**Os03g0279400 (Arginine biosynthesis bifunctional protein ArgJ, chloroplastic), Oryza sativa [Q10N79]**

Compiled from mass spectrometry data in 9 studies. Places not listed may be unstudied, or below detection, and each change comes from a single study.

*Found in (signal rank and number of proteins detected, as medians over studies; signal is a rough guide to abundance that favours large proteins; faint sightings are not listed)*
leaf (Oryza sativa with Magnaporthe oryzae)	#220 of 2300 (1 study)
seedling	#670 of 4200 (1 study)
leaf	#1300 of 6800 (6 studies, 300 to 2500)
seed	#1900 of 6000 (1 study)
shoot	#1600 of 4300 (1 study)
shoot (Oryza sativa with Rhizoctonia solani)	#1700 of 4300 (1 study)
cultured cells	#1300 of 1900 (1 study)

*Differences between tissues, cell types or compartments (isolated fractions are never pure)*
Oryza sativa | seed vs leaf | 3.6× lower (n=3)